Aig1 Androgen-induced 1, Rattus norvegicus [A0A8I5ZZM6]

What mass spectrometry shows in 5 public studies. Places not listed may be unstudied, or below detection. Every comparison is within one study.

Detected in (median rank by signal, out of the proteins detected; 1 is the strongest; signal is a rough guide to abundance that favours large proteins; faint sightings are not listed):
• INS-1E cells — #3300 of 10000 (1 study)
• oligodendrocyte precursor cells — #2100 of 3400 (1 study)
• hippocampus — #5100 of 8000 (3 studies, 3300 to 5500)

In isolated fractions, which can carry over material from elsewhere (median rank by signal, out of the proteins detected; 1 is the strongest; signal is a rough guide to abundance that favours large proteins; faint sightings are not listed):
• INS-1E cells, membranes — #1800 of 9300 (1 study)

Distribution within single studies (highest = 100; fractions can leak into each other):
• fractions of INS-1E cells: membranes 100, whole 43, nucleus 14

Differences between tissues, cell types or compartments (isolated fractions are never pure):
• Rattus norvegicus INS-1E cells; membrane fraction vs total lysate: 1.9x higher (n=3)
• Rattus norvegicus INS-1E cells; nucleus vs total lysate: 2.9x lower (n=3)